**ppx (Exopolyphosphatase) in Pseudomonas aeruginosa [Q9ZN70]**

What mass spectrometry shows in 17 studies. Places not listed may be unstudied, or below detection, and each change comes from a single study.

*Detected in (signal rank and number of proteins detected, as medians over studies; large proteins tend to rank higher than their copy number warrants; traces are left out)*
  cultured cells (Pseudomonas aeruginosa with Pseudomonas phage WCHPA-P1) — no. 370 of 3400 (1 study)
  cultured cells (Pseudomonas aeruginosa with Pseudomonas phage phiKZ) — no. 730 of 3000 (2 studies, 720 to 740)
  cultured cells — no. 890 of 2800 (14 studies, middle half 710 to 900)
  intracellular in epithelial cells (Pseudomonas aeruginosa with Homo sapiens) — no. 2500 of 4200 (1 study)

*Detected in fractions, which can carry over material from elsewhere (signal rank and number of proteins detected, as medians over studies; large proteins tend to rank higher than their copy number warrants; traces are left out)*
  cultured cells, extracellular vesicles — no. 420 of 1800 (1 study)

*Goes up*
  nutrient-replete growth vs 48 h nitrogen starvation — Pseudomonas aeruginosa UCBPP-PA14 cells in MOPS minimal medium — 1.5x (n=4)